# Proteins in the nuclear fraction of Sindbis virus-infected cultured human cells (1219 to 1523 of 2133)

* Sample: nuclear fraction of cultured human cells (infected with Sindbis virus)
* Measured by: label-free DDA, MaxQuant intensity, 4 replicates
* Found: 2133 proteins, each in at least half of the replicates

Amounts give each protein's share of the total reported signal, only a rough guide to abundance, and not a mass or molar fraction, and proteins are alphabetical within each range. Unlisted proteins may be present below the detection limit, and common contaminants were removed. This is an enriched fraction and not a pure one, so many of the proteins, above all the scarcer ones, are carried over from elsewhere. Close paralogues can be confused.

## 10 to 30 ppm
* ACADVL Very long-chain specific acyl-CoA dehydrogenase, mitochondrial [P49748]
* ADD2 Beta-adducin [P35612]
* AFDN Afadin [P55196]
* ANAPC1 Anaphase-promoting complex subunit 1 [Q9H1A4]
* ANP32A Acidic leucine-rich nuclear phosphoprotein 32 family member A [P39687]
* ANXA7 Annexin A7 [P20073]
* AP1G1 AP-1 complex subunit gamma-1 [O43747]
* APOBEC3C/APOBEC3F/APOBEC3D DNA dC->dU-editing enzyme APOBEC-3C [Q9NRW3]
* APTX Aprataxin [Q7Z2E3]
* ARPC1A Actin-related protein 2/3 complex subunit 1A [Q92747]
* ARPC5 Actin-related protein 2/3 complex subunit 5 [O15511]
* ARPC5L Actin-related protein 2/3 complex subunit 5-like protein [Q9BPX5]
* ASCC2 Activating signal cointegrator 1 complex subunit 2 [Q9H1I8]
* ASCC3 Activating signal cointegrator 1 complex subunit 3 [Q8N3C0]
* ATF7 Cyclic AMP-dependent transcription factor ATF-7 [P17544]
* ATP1B3 Sodium/potassium-transporting ATPase subunit beta-3 [P54709]
* ATP6V1H V-type proton ATPase subunit H [Q9UI12]
* ATRX Transcriptional regulator ATRX [P46100]
* BCS1L Mitochondrial chaperone BCS1 [Q9Y276]
* BEND3 BEN domain-containing protein 3 [Q5T5X7]
* BLM RecQ-like DNA helicase BLM [P54132]
* BOD1L1 Biorientation of chromosomes in cell division protein 1-like 1 [Q8NFC6]
* BRI3BP BRI3-binding protein [Q8WY22]
* BTF3L4 Transcription factor BTF3 homolog 4 [Q96K17]
* C19orf53 Leydig cell tumor 10 kDa protein homolog [Q9UNZ5]
* C1D Nuclear nucleic acid-binding protein C1D [Q13901]
* CAAP1 Caspase activity and apoptosis inhibitor 1 [Q9H8G2]
* CACNA1S Voltage-dependent L-type calcium channel subunit alpha-1S [Q13698]
* CAV1/CAV3 Caveolin-1 [Q03135]
* CBLL1 E3 ubiquitin-protein ligase Hakai [Q75N03]
* CBX2 Chromobox protein homolog 2 [Q14781]
* CCDC12 Coiled-coil domain-containing protein 12 [Q8WUD4]
* CCDC137 Coiled-coil domain-containing protein 137 [Q6PK04]
* CCDC47 PAT complex subunit CCDC47 [Q96A33]
* CCNY Cyclin-Y [Q8ND76]
* CD2AP CD2-associated protein [Q9Y5K6]
* CDC16 Cell division cycle protein 16 homolog [Q13042]
* CDC23 Cell division cycle protein 23 homolog [Q9UJX2]
* CDC73 Parafibromin [Q6P1J9]
* CDCA5 Sororin [Q96FF9]
* CDV3 Protein CDV3 homolog [Q9UKY7]
* CELF1 CUGBP Elav-like family member 1 [Q92879]
* CENPB Major centromere autoantigen B [P07199]
* CEP170 Centrosomal protein of 170 kDa [Q5SW79]
* CETN2 Centrin-2 [P41208]
* CGGBP1 CGG triplet repeat-binding protein 1 [Q9UFW8]
* CHD1L Chromodomain-helicase-DNA-binding protein 1-like [Q86WJ1]
* CHD7 Chromodomain-helicase-DNA-binding protein 7 [Q9P2D1]
* CIZ1 Cip1-interacting zinc finger protein [Q9ULV3]
* CKMT1A Creatine kinase U-type, mitochondrial [P12532]
* CLNS1A Methylosome subunit pICln [P54105]
* CNOT1 CCR4-NOT transcription complex subunit 1 [A5YKK6]
* COPS3 COP9 signalosome complex subunit 3 [Q9UNS2]
* COPS8 COP9 signalosome complex subunit 8 [Q99627]
* COX4I1 Cytochrome c oxidase subunit 4 isoform 1, mitochondrial [P13073]
* COX5A Cytochrome c oxidase subunit 5A, mitochondrial [P20674]
* COX7A2 Cytochrome c oxidase subunit 7A2, mitochondrial [P14406]
* CPNE8 Copine-8 [Q86YQ8]
* CPSF4 Cleavage and polyadenylation specificity factor subunit 4 [O95639]
* CRTAP Cartilage-associated protein [O75718]
* CSNK1A1 Casein kinase I isoform alpha [P48729]
* CTBP1 C-terminal-binding protein 1 [Q13363]
* CTCF Transcriptional repressor CTCF [P49711]
* CTR9 RNA polymerase-associated protein CTR9 homolog [Q6PD62]
* CUL4A Cullin-4A [Q13619]
* CWC27 Spliceosome-associated protein CWC27 homolog [Q6UX04]
* CYFIP1 Cytoplasmic FMR1-interacting protein 1 [Q7L576]
* DAD1 Dolichyl-diphosphooligosaccharide--protein glycosyltransferase subunit DAD1 [P61803]
* DCP1A mRNA-decapping enzyme 1A [Q9NPI6]
* DDX19A/DDX19B ATP-dependent RNA helicase DDX19A [Q9NUU7]
* DENR Density-regulated protein [O43583]
* DIMT1 Dimethyladenosine transferase [Q9UNQ2]
* DIS3 Exosome complex exonuclease RRP44 [Q9Y2L1]
* DLAT Dihydrolipoyllysine-residue acetyltransferase component of pyruvate dehydrogenase complex, mitochondrial [P10515]
* DLST Dihydrolipoyllysine-residue succinyltransferase component of 2-oxoglutarate dehydrogenase complex, mitochondrial [P36957]
* DNAJA2 DnaJ homolog subfamily A member 2 [O60884]
* DNAJB11 DnaJ homolog subfamily B member 11 [Q9UBS4]
* DNAJC11 DnaJ homolog subfamily C member 11 [Q9NVH1]
* DNAJC3 DnaJ homolog subfamily C member 3 [Q13217]
* DPY30 Protein dpy-30 homolog [Q9C005]
* DST Dystonin [Q03001]
* DSTN Destrin [P60981]
* DYNC1LI1 Cytoplasmic dynein 1 light intermediate chain 1 [Q9Y6G9]
* EEF1E1 Eukaryotic translation elongation factor 1 epsilon-1 [O43324]
* EIF1/EIF1B Eukaryotic translation initiation factor 1 [P41567]
* EIF2B3 Translation initiation factor eIF2B subunit gamma [Q9NR50]
* EIF4G3 Eukaryotic translation initiation factor 4 gamma 3 [O43432]
* EIF5 Eukaryotic translation initiation factor 5 [P55010]
* ENAH Protein enabled homolog [Q8N8S7]
* ENTR1 Endosome-associated-trafficking regulator 1 [Q96C92]
* EP400 E1A-binding protein p400 [Q96L91]
* ERP29 Endoplasmic reticulum resident protein 29 [P30040]
* ESYT1 Extended synaptotagmin-1 [Q9BSJ8]
* EXOSC1 Exosome complex component CSL4 [Q9Y3B2]
* EXOSC5 Exosome complex component RRP46 [Q9NQT4]
* EXOSC8 Exosome complex component RRP43 [Q96B26]
* EZH2 Histone-lysine N-methyltransferase EZH2 [Q15910]
* FAF2 FAS-associated factor 2 [Q96CS3]
* FDFT1 Squalene synthase [P37268]
* FKBP10 Peptidyl-prolyl cis-trans isomerase FKBP10 [Q96AY3]
* FKBP1A Peptidyl-prolyl cis-trans isomerase FKBP1A [P62942]
* GEMIN6 Gem-associated protein 6 [Q8WXD5]
* GMFB Glia maturation factor beta [P60983]
* GRB2 Growth factor receptor-bound protein 2 [P62993]
* GTF2F1 General transcription factor IIF subunit 1 [P35269]
* GTPBP1 GTP-binding protein 1 [O00178]
* HELLS Lymphoid-specific helicase [Q9NRZ9]
* HEXIM1 Protein HEXIM1 [O94992]
* HIRA Protein HIRA [P54198]
* HLA-A HLA class I histocompatibility antigen, A alpha chain [P04439]
* HNRNPLL Heterogeneous nuclear ribonucleoprotein L-like [Q8WVV9]
* HOOK1 Protein Hook homolog 1 [Q9UJC3]
* HSPA4L Heat shock 70 kDa protein 4L [O95757]
* IMPDH1 Inosine-5'-monophosphate dehydrogenase 1 [P20839]
* INCENP Inner centromere protein [Q9NQS7]
* INTS7 Integrator complex subunit 7 [Q9NVH2]
* ISY1 Pre-mRNA-splicing factor ISY1 homolog [Q9ULR0]
* ITPRID2 Protein ITPRID2 [P28290]
* IWS1 Protein IWS1 homolog [Q96ST2]
* KHDRBS3 KH domain-containing, RNA-binding, signal transduction-associated protein 3 [O75525]
* KIAA1671 Uncharacterized protein KIAA1671 [Q9BY89]
* KIFBP KIF-binding protein [Q96EK5]
* KLC1 Kinesin light chain 1 [Q07866]
* KPNA1 Importin subunit alpha-5 [P52294]
* KPNA4 Importin subunit alpha-3 [O00629]
* KRAS GTPase KRas [P01116]
* LAMTOR2 Ragulator complex protein LAMTOR2 [Q9Y2Q5]
* LCOR Ligand-dependent corepressor [Q96JN0]
* LENG8 Leukocyte receptor cluster member 8 [Q96PV6]
* LEO1 RNA polymerase-associated protein LEO1 [Q8WVC0]
* LONP1 Lon protease homolog, mitochondrial [P36776]
* LRWD1 Leucine-rich repeat and WD repeat-containing protein 1 [Q9UFC0]
* MAP1LC3B/MAP1LC3B2 Microtubule-associated protein 1 light chain 3 beta [Q9GZQ8]
* MARK2 Serine/threonine-protein kinase MARK2 [Q7KZI7]
* MAU2 MAU2 chromatid cohesion factor homolog [Q9Y6X3]
* MBD2 Methyl-CpG-binding domain protein 2 [Q9UBB5]
* MBNL1 Muscleblind-like protein 1 [Q9NR56]
* MEN1 Menin [O00255]
* MEPCE 7SK snRNA methylphosphate capping enzyme [Q7L2J0]
* MGST3 Glutathione S-transferase 3, mitochondrial [O14880]
* MLEC Malectin [Q14165]
* MORC2 ATPase MORC2 [Q9Y6X9]
* MRPL11 Large ribosomal subunit protein uL11m [Q9Y3B7]
* MRPS22 Small ribosomal subunit protein mS22 [P82650]
* MRPS23 Small ribosomal subunit protein mS23 [Q9Y3D9]
* MRPS27 Small ribosomal subunit protein mS27 [Q92552]
* MRPS28 Small ribosomal subunit protein bS1m [Q9Y2Q9]
* MSH3 DNA mismatch repair protein Msh3 [P20585]
* MSI1 RNA-binding protein Musashi homolog 1 [O43347]
* MTA3 Metastasis-associated protein MTA3 [Q9BTC8]
* MTCH2 Mitochondrial carrier homolog 2 [Q9Y6C9]
* MTX2 Metaxin-2 [O75431]
* MYCBP c-Myc-binding protein [Q99417]
* MYO1D Unconventional myosin-Id [O94832]
* MYO6 Unconventional myosin-VI [Q9UM54]
* NCDN Neurochondrin [Q9UBB6]
* NDUFA5 NADH dehydrogenase [ubiquinone] 1 alpha subcomplex subunit 5 [Q16718]
* NDUFA8 NADH dehydrogenase [ubiquinone] 1 alpha subcomplex subunit 8 [P51970]
* NDUFS2 NADH dehydrogenase [ubiquinone] iron-sulfur protein 2, mitochondrial [O75306]
* NEDD8 Ubiquitin-like protein NEDD8 [Q15843]
* NFIA Nuclear factor 1 A-type [Q12857]
* NFYB Nuclear transcription factor Y subunit beta [P25208]
* NKAP NF-kappa-B-activating protein [Q8N5F7]
* NKTR NK-tumor recognition protein [P30414]
* NKX2-4 Homeobox protein Nkx-2.4 [Q9H2Z4]
* NLE1 Notchless protein homolog 1 [Q9NVX2]
* NMT1 Glycylpeptide N-tetradecanoyltransferase 1 [P30419]
* NOL12 Nucleolar protein 12 [Q9UGY1]
* NSRP1 Nuclear speckle splicing regulatory protein 1 [Q9H0G5]
* NSUN5 28S rRNA (cytosine-C(5))-methyltransferase [Q96P11]
* NTHL1 Endonuclease III-like protein 1 [P78549]
* NUDT5 ADP-sugar pyrophosphatase [Q9UKK9]
* NXT1 NTF2-related export protein 1 [Q9UKK6]
* OCLN Occludin [Q16625]
* OGA Protein O-GlcNAcase [O60502]
* OLA1 Obg-like ATPase 1 [Q9NTK5]
* ORC2 Origin recognition complex subunit 2 [Q13416]
* ORC3 Origin recognition complex subunit 3 [Q9UBD5]
* ORC4 Origin recognition complex subunit 4 [O43929]
* P3H1 Prolyl 3-hydroxylase 1 [Q32P28]
* P3H3 Prolyl 3-hydroxylase 3 [Q8IVL6]
* PACSIN2 Protein kinase C and casein kinase substrate in neurons protein 2 [Q9UNF0]
* PACSIN3 Protein kinase C and casein kinase substrate in neurons protein 3 [Q9UKS6]
* PAG1 Phosphoprotein associated with glycosphingolipid-enriched microdomains 1 [Q9NWQ8]
* PARD3 Partitioning defective 3 homolog [Q8TEW0]
* PBX2 Pre-B-cell leukemia transcription factor 2 [P40425]
* PDCD2L Programmed cell death protein 2-like [Q9BRP1]
* PDHA1 Pyruvate dehydrogenase E1 component subunit alpha, somatic form, mitochondrial [P08559]
* PELO Protein pelota homolog [Q9BRX2]
* PHF10 PHD finger protein 10 [Q8WUB8]
* PHF2 Lysine-specific demethylase PHF2 [O75151]
* PHF8 Histone lysine demethylase PHF8 [Q9UPP1]
* PHRF1 PHD and RING finger domain-containing protein 1 [Q9P1Y6]
* PIN4 Peptidyl-prolyl cis-trans isomerase NIMA-interacting 4 [Q9Y237]
* PLOD1 Procollagen-lysine,2-oxoglutarate 5-dioxygenase 1 [Q02809]
* PNISR Arginine/serine-rich protein PNISR [Q8TF01]
* PNO1 RNA-binding protein PNO1 [Q9NRX1]
* PNPT1 Polyribonucleotide nucleotidyltransferase 1, mitochondrial [Q8TCS8]
* POLB DNA polymerase beta [P06746]
* POLR2A DNA-directed RNA polymerase II subunit RPB1 [P24928]
* PPP2CA/PPP2CB Serine/threonine-protein phosphatase 2A catalytic subunit alpha isoform [P67775]
* PRRC2B Protein PRRC2B [Q5JSZ5]
* PSMD12 26S proteasome non-ATPase regulatory subunit 12 [O00232]
* PSMD14 26S proteasome non-ATPase regulatory subunit 14 [O00487]
* PTBP2 Polypyrimidine tract-binding protein 2 [Q9UKA9]
* PTPRG Receptor-type tyrosine-protein phosphatase gamma [P23470]
* PWP1 Periodic tryptophan protein 1 homolog [Q13610]
* PWWP2A PWWP domain-containing protein 2A [Q96N64]
* PYCR1 Pyrroline-5-carboxylate reductase 1, mitochondrial [P32322]
* PYM1 Partner of Y14 and mago [Q9BRP8]
* QKI KH domain-containing RNA-binding protein QKI [Q96PU8]
* RAB18 Ras-related protein Rab-18 [Q9NP72]
* RAB35 Ras-related protein Rab-35 [Q15286]
* RAD51 DNA repair protein RAD51 homolog 1 [Q06609]
* RAI1 Retinoic acid-induced protein 1 [Q7Z5J4]
* RALA Ras-related protein Ral-A [P11233]
* RAP2C Ras-related protein Rap-2c [Q9Y3L5]
* RBM45 RNA-binding protein 45 [Q8IUH3]
* RBM5 RNA-binding protein 5 [P52756]
* RECQL ATP-dependent DNA helicase Q1 [P46063]
* RHOA Transforming protein RhoA [P61586]
* RHOT2 Mitochondrial Rho GTPase 2 [Q8IXI1]
* RING1 E3 ubiquitin-protein ligase RING1 [Q06587]
* RIOX2 Ribosomal oxygenase 2 [Q8IUF8]
* RMDN3 Regulator of microtubule dynamics protein 3 [Q96TC7]
* RNF20 E3 ubiquitin-protein ligase BRE1A [Q5VTR2]
* RNF213 E3 ubiquitin-protein ligase RNF213 [Q63HN8]
* RNF40 E3 ubiquitin-protein ligase BRE1B [O75150]
* RPRD2 Regulation of nuclear pre-mRNA domain-containing protein 2 [Q5VT52]
* RRAS2/RRAS Ras-related protein R-Ras2 [P62070]
* RSF1 Remodeling and spacing factor 1 [Q96T23]
* SAMD1 Sterile alpha motif domain-containing protein 1 [Q6SPF0]
* SAP30BP SAP30-binding protein [Q9UHR5]
* SATB1 DNA-binding protein SATB1 [Q01826]
* SCAF8 SR-related and CTD-associated factor 8 [Q9UPN6]
* SCO2 Protein SCO2 homolog, mitochondrial [O43819]
* SEC61B Protein transport protein Sec61 subunit beta [P60468]
* SKIC8 Superkiller complex protein 8 [Q9GZS3]
* SLC16A1 Monocarboxylate transporter 1 [P53985]
* SLC25A11 Mitochondrial 2-oxoglutarate/malate carrier protein [Q02978]
* SLC7A5/SLC7A7 Large neutral amino acids transporter small subunit 1 [Q01650]
* SLIRP SRA stem-loop-interacting RNA-binding protein, mitochondrial [Q9GZT3]
* SLX9 Ribosome biogenesis protein SLX9 homolog [Q9NSI2]
* SMARCA2 SWI/SNF-related matrix-associated actin-dependent regulator of chromatin subfamily A member 2 [P51531]
* SNTB2 Beta-2-syntrophin [Q13425]
* SNX9 Sorting nexin-9 [Q9Y5X1]
* SPATS2 Spermatogenesis-associated serine-rich protein 2 [Q86XZ4]
* SPATS2L SPATS2-like protein [Q9NUQ6]
* SPECC1L Cytospin-A [Q69YQ0]
* SPIN1 Spindlin-1 [Q9Y657]
* SQSTM1 Sequestosome-1 [Q13501]
* SRBD1 S1 RNA-binding domain-containing protein 1 [Q8N5C6]
* SRPK2 SRSF protein kinase 2 [P78362]
* SRPRB Signal recognition particle receptor subunit beta [Q9Y5M8]
* SSR4 Translocon-associated protein subunit delta [P51571]
* STAU2 Double-stranded RNA-binding protein Staufen homolog 2 [Q9NUL3]
* STT3A Dolichyl-diphosphooligosaccharide--protein glycosyltransferase subunit STT3A [P46977]
* STT3B Dolichyl-diphosphooligosaccharide--protein glycosyltransferase subunit STT3B [Q8TCJ2]
* SURF6 Surfeit locus protein 6 [O75683]
* TAF4 Transcription initiation factor TFIID subunit 4 [O00268]
* TAF5 Transcription initiation factor TFIID subunit 5 [Q15542]
* TAOK1 Serine/threonine-protein kinase TAO1 [Q7L7X3]
* TBL1XR1 F-box-like/WD repeat-containing protein TBL1XR1 [Q9BZK7]
* TBL2 Transducin beta-like protein 2 [Q9Y4P3]
* TENT4B Terminal nucleotidyltransferase 4B [Q8NDF8]
* TERF2IP Telomeric repeat-binding factor 2-interacting protein 1 [Q9NYB0]
* TIMM13 Mitochondrial import inner membrane translocase subunit Tim13 [Q9Y5L4]
* TMEM43 Transmembrane protein 43 [Q9BTV4]
* TOMM20 Mitochondrial import receptor subunit TOM20 homolog [Q15388]
* TPT1 Translationally-controlled tumor protein [P13693]
* TRIR Telomerase RNA component interacting RNase [Q9BQ61]
* TRMT112 Multifunctional methyltransferase subunit TRM112-like protein [Q9UI30]
* TRMT1L tRNA (guanine(27)-N(2))-dimethyltransferase [Q7Z2T5]
* TRMT6 tRNA (adenine(58)-N(1))-methyltransferase non-catalytic subunit TRM6 [Q9UJA5]
* TWF1 Twinfilin-1 [Q12792]
* TXLNA Alpha-taxilin [P40222]
* UPF2 Regulator of nonsense transcripts 2 [Q9HAU5]
* UQCRC1 Cytochrome b-c1 complex subunit 1, mitochondrial [P31930]
* VAMP3 Vesicle-associated membrane protein 3 [Q15836]
* VAPB Vesicle-associated membrane protein-associated protein B/C [O95292]
* VPS33B Vacuolar protein sorting-associated protein 33B [Q9H267]
* VPS72 Vacuolar protein sorting-associated protein 72 homolog [Q15906]
* WAPL Wings apart-like protein homolog [Q7Z5K2]
* WDR74 WD repeat-containing protein 74 [Q6RFH5]
* WDR76 WD repeat-containing protein 76 [Q9H967]
* WDR89 WD repeat-containing protein 89 [Q96FK6]
* XPC DNA repair protein complementing XP-C cells [Q01831]
* XPOT Exportin-T [O43592]
* YME1L1 ATP-dependent zinc metalloprotease YME1L1 [Q96TA2]
* YTHDF1 YTH domain-containing family protein 1 [Q9BYJ9]
* ZBTB33 Transcriptional regulator Kaiso [Q86T24]
* ZBTB8OS Protein archease [Q8IWT0]
* ZC3H15 Zinc finger CCCH domain-containing protein 15 [Q8WU90]
* ZC3H7B Zinc finger CCCH domain-containing protein 7B [Q9UGR2]
* ZC3HC1 Zinc finger C3HC-type protein 1 [Q86WB0]
* ZCCHC8 Zinc finger CCHC domain-containing protein 8 [Q6NZY4]
* ZCRB1 Zinc finger CCHC-type and RNA-binding motif-containing protein 1 [Q8TBF4]
* ZMYM3 Zinc finger MYM-type protein 3 [Q14202]
* ZNF148 Zinc finger protein 148 [Q9UQR1]
* ZNF24 Zinc finger protein 24 [P17028]
* ZNF280C Zinc finger protein 280C [Q8ND82]
* ZNF281 Zinc finger protein 281 [Q9Y2X9]
* ZNF592 Zinc finger protein 592 [Q92610]
* ZNF830 Zinc finger protein 830 [Q96NB3]
* ZYX Zyxin [Q15942]